Homo sapiens OVOL1 (Putative transcription factor Ovo-like 1)

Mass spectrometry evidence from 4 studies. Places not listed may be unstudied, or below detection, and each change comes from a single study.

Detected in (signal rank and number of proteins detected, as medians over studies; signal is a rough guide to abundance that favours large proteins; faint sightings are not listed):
  colorectal tumor [rank 3000 of 10000 (1 study)]

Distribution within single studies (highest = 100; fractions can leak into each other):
  MCF7 cells 100, LCC2 cells 90, SK-BR-3 cells 81, HCC1569 cells 81, down to BT-549 cells 41

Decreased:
  2% DMSO vs N2B27 medium without DMSO — human naive pluripotent stem cells differentiated in 2D culture toward trophectoderm — 1.6x

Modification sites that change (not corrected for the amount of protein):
  S264 phosphorylation (O14753): 10% serum (10 min) vs untreated — human BT-474 cells — 1.9x lower (n=4)
  S264 phosphorylation (O14753): 10% serum (10 min) vs untreated — human DLD-1 cells — 9.1x lower (n=4)